Glycine max Signal peptide peptidase (LOC100801697) [I1JUR9]

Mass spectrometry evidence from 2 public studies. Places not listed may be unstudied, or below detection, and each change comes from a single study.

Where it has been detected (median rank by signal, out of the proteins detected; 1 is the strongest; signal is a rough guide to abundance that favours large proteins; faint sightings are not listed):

- root  no. 2500 of 5500 (1 study)
- alternative protein food  no. 2700 of 4300 (1 study)

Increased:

- roots including hypocotyl of 4-day-old soybean seedlings, cultivar Enrei | flooding (2 days) vs non-flooded, in wild type | 1.9-fold (n=3)